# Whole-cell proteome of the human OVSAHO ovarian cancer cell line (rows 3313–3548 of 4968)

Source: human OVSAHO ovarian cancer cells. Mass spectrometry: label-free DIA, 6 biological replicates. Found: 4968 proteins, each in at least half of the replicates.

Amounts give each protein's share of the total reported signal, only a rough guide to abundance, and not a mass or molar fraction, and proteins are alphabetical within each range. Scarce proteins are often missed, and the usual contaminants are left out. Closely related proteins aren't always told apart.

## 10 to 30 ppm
Symbol	Protein id
ACBD5	Q5T8D3
ADO	Q96SZ5
APOOL	Q6UXV4
ARAF	P10398
ARB2A	Q8WUF8
ARHGAP29	Q52LW3
ARHGEF7	Q14155
ARMC9	Q7Z3E5
ARPC1A	Q92747
ASCC3	Q8N3C0
ATP6V1H	Q9UI12
BET1	O15155
BET1L	Q9NYM9
BIRC6	Q9NR09
C4A/C4B	P0C0L4
CAB39	Q9Y376
CAMK2G	Q13555
CANT1	Q8WVQ1
CASP2	P42575
CDK5RAP3	Q96JB5
CENPB	P07199
CHMP1A	Q9HD42
CHP1	Q99653
CHUK	O15111
COMT	P21964
COX6C	P09669
CPSF4	O95639
CPVL	Q9H3G5
CRYL1	Q9Y2S2
CTSC	P53634
CYFIP2	Q96F07
DAG1	Q14118
DERA	Q9Y315
DHRS1	Q96LJ7
DHX8	Q14562
DLGAP4	Q9Y2H0
DNAJB4	Q9UDY4
DPH2	Q9BQC3
DSG2	Q14126
DVL3	Q92997
DYNLT3	P51808
DYSF	O75923
ECT2	Q9H8V3
EFNB1	P98172
EIF4EBP1	Q13541
ELP2	Q6IA86
ENDOG	Q14249
ERI1	Q8IV48
EXOC1	Q9NV70
EXOSC10	Q01780
EXOSC3	Q9NQT5
EXOSC6	Q5RKV6
FAHD1	Q6P587
FAM98C	Q17RN3
FASTKD2	Q9NYY8
FBLIM1	Q8WUP2
FBXL18	Q96ME1
FECH	P22830
FITM2	Q8N6M3
FN1	P02751
FNBP1L	Q5T0N5
FRYL	O94915
FUCA1	P04066
GALT	P07902
GATC	O43716
GATD1	Q8NB37
GATM	P50440
GBP2	P32456
GCC1	Q96CN9
GEMIN4	P57678
GGA1	Q9UJY5
GMIP	Q9P107
GOLM1	Q8NBJ4
GRAMD2B	Q96HH9
GTF3C5	Q9Y5Q8
H6PD	O95479
HDDC2	Q7Z4H3
HIBCH	Q6NVY1
HID1	Q8IV36
HIF1AN	Q9NWT6
HMGN5	P82970
HS2ST1	Q7LGA3
HSD17B8	Q92506
HSF1	Q00613
IFIT1	P09914
IFT74	Q96LB3
IGSF8	Q969P0
IRF2BP1	Q8IU81
ISG15	P05161
KDM3B	Q7LBC6
KIFC1	Q9BW19
KRT19	P08727
LAMTOR2	Q9Y2Q5
LDLR	P01130
LEO1	Q8WVC0
LLGL1	Q15334
LRATD2	Q96KN1
MALT1	Q9UDY8
MAN2A1	Q16706
MAP1B	P46821
MAPRE3	Q9UPY8
MDN1	Q9NU22
MEA1	Q16626
METTL3	Q86U44
Mgu	P10746
MLF2	Q15773
MLLT1	Q03111
MPG	P29372
MSH3	P20585
MTA3	Q9BTC8
MYO9B	Q13459
NAA16/NAA15	Q6N069
NAGA	P17050
NAGLU	P54802
NAPG	Q99747
NBAS	A2RRP1
NEK7	Q8TDX7
NELFA	Q9H3P2
NES	P48681
NIBAN2	Q96TA1
NOL4L	Q96MY1
NOP10	Q9NPE3
NR3C1	P04150
NRBP1	Q9UHY1
NUMB	P49757
OPTN	Q96CV9
P3H2	Q8IVL5
PALM	O75781
PARP4	Q9UKK3
PAXX	Q9BUH6
PBX1	P40424
PCM1	Q15154
PEX5	P50542
PHF23	Q9BUL5
PHIP	Q8WWQ0
PHLDB1	Q86UU1
PKLR	P30613
PLCB3	Q01970
PLCG2	P16885
PLGRKT	Q9HBL7
PLS1	Q14651
PNPLA2	Q96AD5
POLD3	Q15054
POLR2C	P19387
POP4	O95707
PPAN	Q9NQ55
PPM1B	O75688
PPP1R8	Q12972
PPP1R9B	Q96SB3
PPP4R3A	Q6IN85
PRIM2	P49643
PRKAB1	Q9Y478
PRKACB	P22694
PRP4K	Q13523
PTPN6	P29350
PUDP	Q08623
PYGM	P11217
QRICH1	Q2TAL8
QTRT2	Q9H974
RAB6B	Q9NRW1
RAB8A	P61006
RABGAP1	Q9Y3P9
RALA	P11233
RANBP9	Q96S59
RBM42	Q9BTD8
RBPJ	Q06330
RDH10	Q8IZV5
RHOT2	Q8IXI1
RMDN1	Q96DB5
RNASEH2A	O75792
RNF20	Q5VTR2
RNF214	Q8ND24
RNF40	O75150
RP2	O75695
RPF1	Q9H9Y2
S100A16	Q96FQ6
SCFD1	Q8WVM8
SCFD2	Q8WU76
SF3B5	Q9BWJ5
SFXN2	Q96NB2
SH3PXD2B	A1X283
SLC12A4	Q9UP95
SLC29A1	Q99808
SLC35E1	Q96K37
SLC37A3	Q8NCC5
SLC4A1AP	Q9BWU0
SLTM	Q9NWH9
SMAD2	Q15796
SMC6	Q96SB8
SPOUT1	Q5T280
SPTLC1	O15269
SRPRA	P08240
STAT2	P52630
STK3	Q13188
STRN	O43815
STRN3	Q13033
STRN4	Q9NRL3
STUB1	Q9UNE7
STX16	O14662
SUDS3	Q9H7L9
SURF6	O75683
SYAP1	Q96A49
SYMPK	Q92797
SZRD1	Q7Z422
TAB1	Q15750
TASOR	Q9UK61
TIMM10	P62072
TM9SF1	O15321
TMEM87A	Q8NBN3
TRAPPC5	Q8IUR0
TRIM33	Q9UPN9
TRIP12	Q14669
TTC17	Q96AE7
TUBA8	Q9NY65
TUBB2A/TUBB2B	Q13885
TXNL4A	P83876
TYMS	P04818
UBE2G1	P62253
UBE2L6	O14933
UFSP2	Q9NUQ7
USP24	Q9UPU5
UTP11	Q9Y3A2
VANGL1	Q8TAA9
VPS33A	Q96AX1
VWA8	A3KMH1
WDR4	P57081
WDR48	Q8TAF3
WDR82	Q6UXN9
WNK1	Q9H4A3
XAB2	Q9HCS7
XPO4	Q9C0E2
XRN1	Q8IZH2
ZC3H4	Q9UPT8
ZMAT2	Q96NC0
ZNF593	O00488
ZW10	O43264